## Mus musculus Ddr2 Discoidin domain-containing receptor 2

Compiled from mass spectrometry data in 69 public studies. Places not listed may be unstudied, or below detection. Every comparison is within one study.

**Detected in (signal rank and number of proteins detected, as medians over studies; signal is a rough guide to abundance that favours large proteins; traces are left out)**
lymph node fibroblastic reticular cells [no. 430 of 2800 (1 study)]
thoracic aorta [no. 1600 of 7900 (1 study)]
ML-1 cells [no. 1600 of 7000 (1 study)]
Pfa1 embryonic fibroblasts [no. 1200 of 2800 (1 study)]
NIH-3T3 cells [no. 1800 of 5700 (5 studies, 1600 to 3200)]
TtT/GF cells [no. 1200 of 2000 (1 study)]
fibroblasts [no. 2400 of 7900 (1 study)]
pulmonary artery smooth muscle cells [no. 1300 of 2200 (1 study)]
Hepa 1-6 cells [no. 2400 of 7800 (1 study)]
Neuro-2a cells [no. 2300 of 6900 (3 studies, 2100 to 4200)]
E0771 cells [no. 2200 of 6000 (1 study)]
hepatoma cells [no. 3100 of 8600 (1 study)]
aorta [no. 2400 of 4800 (1 study)]
embryonic fibroblasts [no. 2900 of 6700 (15 studies, middle half 1800 to 3400)]
cancer-associated fibroblasts [no. 2800 of 5500 (1 study)]
calvarial osteoblasts [no. 2800 of 4800 (1 study)]
pericytes [no. 2800 of 5000 (1 study)]
CLU177 cells [no. 2700 of 4100 (1 study)]
MEF cells [no. 3000 of 5100 (1 study)]
nucleus pulposus [no. 2700 of 4300 (1 study)]
skin fibroblasts [no. 3200 of 5400 (1 study)]
CD8+ T cells [no. 4000 of 7700 (1 study)]
tenocytes [no. 3600 of 6200 (1 study)]
B16 cells [no. 3500 of 5600 (1 study)]
LM3 cells [no. 3700 of 5800 (1 study)]
NSC-34 cells [no. 3900 of 6300 (1 study)]
visceral adipose tissue [no. 4800 of 8700 (1 study)]
LLC cells [no. 3800 of 5500 (1 study)]
lung [no. 5100 of 9100 (3 studies, 4500 to 5300)]
subcutaneous adipose tissue [no. 5000 of 8700 (1 study)]
cortical astrocytes [no. 4400 of 6500 (1 study)]
sciatic nerve [no. 4600 of 7100 (2 studies, 4500 to 4800)]
stomach [no. 4900 of 7700 (2 studies, 4500 to 5400)]

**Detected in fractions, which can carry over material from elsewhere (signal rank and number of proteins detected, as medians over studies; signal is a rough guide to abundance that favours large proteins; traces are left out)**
B16-F1 cells, extracellular vesicles [no. 80 of 1500 (1 study)]
B16-F1R2 cells, extracellular vesicles [no. 93 of 1500 (1 study)]
B16-F10 cells, extracellular vesicles [no. 120 of 1400 (2 studies, 96 to 140)]
E0771 LM2 cells, plasma membrane [no. 650 of 3300 (1 study)]
hepatic stellate cells, membranes [no. 850 of 3900 (1 study)]
brain endothelial cells, extracellular vesicles [no. 1100 of 4900 (1 study)]

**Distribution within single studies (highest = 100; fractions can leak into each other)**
fractions of 4T1 cells: motile vesicles 100, small extracellular vesicles 72, blebbisomes 34, large extracellular vesicles 25, down to 2800 g pellet 25

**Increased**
sorafenib vs DMSO, in C2C12 mouse myotubes: quantified only in Sorafenib (n=3)
CYLD-deficient vs wild-type, day 3 of reprogramming, in mouse embryonic fibroblasts and early iPSC colonies during reprogramming with Yamanaka factors: 1.7x (n=3)
LB100 vs control shRNA without drug, both after 3 h telomere uncapping at 37 °C, in TRF2ts Trf2-/-;p53-/- mouse embryonic fibroblasts: 1.7x (n=3)
osmotic stress (sucrose 450 mosm/L, 24 h) vs control medium, both mock transfected, in mouse embryonic fibroblast (MEF) cells: 2.1x (n=5)
osmotic stress (sucrose 450 mosm/L, 24 h) vs control medium, both Bpgm knockdown, in mouse embryonic fibroblast (MEF) cells: 2.3x (n=5)
tirapazamine-resistant subline (kept in 5 µM tirapazamine) vs parental line, in mouse MH22a hepatoma cells: 1.4x (n=3)
valinomycin with oleic acid vs valinomycin alone, in mouse NIH-3T3 fibroblasts: quantified only in Valinomycin + oleic acid (n=3)

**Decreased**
trametinib plus nintedanib (3 days) vs untreated, in secreted proteins in concentrated culture supernatant of mouse 9091 pancreatic cancer cells: 13x (n=3)
trametinib plus nintedanib (7 days) vs untreated, in secreted proteins in concentrated culture supernatant of mouse 9091 pancreatic cancer cells: 11x (n=3)
day 3 vs day 0 of reprogramming, wild-type, in mouse embryonic fibroblasts and early iPSC colonies during reprogramming with Yamanaka factors: 3.3x (n=3)
day 3 vs day 0 of reprogramming, CYLD-deficient, in mouse embryonic fibroblasts and early iPSC colonies during reprogramming with Yamanaka factors: 2.4x (n=3)
200 nM halofuginone (5 h) vs untreated, in eIF2α A/A cells, in mouse embryonic fibroblasts with non-phosphorylatable eIF2α (S51A, A/A): 1.4x (n=2)
Clpp knockout vs control, both with non-targeting siRNA, in immortalized mouse embryonic fibroblasts: 1.6x (n=3)
Clpp knockout plus Lonp1 knockdown vs control, in immortalized mouse embryonic fibroblasts: quantified only in control (n=3)
Lonp1 siRNA knockdown vs non-targeting siRNA, both in Clpp knockout cells, in immortalized mouse embryonic fibroblasts: quantified only in CLPP KO (n=3)
medium from Atg7 knockout adipocytes vs medium from wild type adipocytes, both on high-fat diet, in medium conditioned for 24 h by gonadal white adipose tissue adipocytes from high-fat-diet-fed mice: 1.7x (n=4)
siRNA knockdown vs negative control siRNA, in cultured NG2-positive pericytes from mouse skin: 2x (n=3)

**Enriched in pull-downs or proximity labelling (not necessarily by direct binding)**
BACE1-BirA (24 h biotin) vs sham-transfected control (48 h biotin), in streptavidin pull-downs from mouse HT-22 hippocampal cells: quantified only in BACE1-BirA 24 h (n=3)
TMEM192-3xHA anti-HA LysoIP vs untagged background, cells without human APOE, in anti-HA lysosome immunoprecipitates from mouse Neuro-2a neuroblastoma cells: 8.2x (n=3)
TMEM192-3xHA anti-HA LysoIP vs untagged background, cells expressing human APOE4, in anti-HA lysosome immunoprecipitates from mouse Neuro-2a neuroblastoma cells: 8x (n=3)
CHD1 antibody pull-down vs IgG control pull-down, in anti-CHD1 pull-downs of crosslinked chromatin from mouse prostate adenocarcinoma epithelial cells vs anti-IgG pull-downs of crosslinked chromatin from mouse prostate adenocarcinoma epithelial cells: quantified only in CHD1 RIME (n=2)

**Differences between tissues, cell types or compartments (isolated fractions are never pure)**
MoVes vs small EVs, in extracellular vesicles from mouse 4T1 breast cancer cells: 1.6x higher (n=3)
MoVes vs large EVs, in extracellular vesicles from mouse 4T1 breast cancer cells: 3.5x higher (n=3)
lung vs liver, ZT7, in Mus musculus nuclear extract: quantified only in Lung ZT7 (n=3)
lung vs liver, ZT10, in Mus musculus nuclear extract: quantified only in Lung ZT10 (n=3)

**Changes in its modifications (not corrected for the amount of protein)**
S461 phosphorylation (Q62371): 450 mOsm/l medium vs 350 mOsm/l control, both at 37 °C, in quiescent primary lung fibroblasts from mice, grown to confluence in culture: 2.1x lower (n=2)